YP_874419.1 (iron-sulfur cluster formation ABC transporter (chloroplast)), Phaeodactylum tricornutum

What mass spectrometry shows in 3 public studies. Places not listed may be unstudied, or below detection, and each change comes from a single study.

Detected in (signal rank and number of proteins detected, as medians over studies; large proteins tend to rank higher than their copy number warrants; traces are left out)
• cultured cells (Phaeodactylum tricornutum with Rhodophyticola sp.)	no. 590 of 4600 (1 study)
• cultured cells (Phaeodactylum tricornutum with Marinobacter sp.)	no. 600 of 4300 (1 study)
• cultured cells	no. 1500 of 3800 (3 studies, 690 to 2500)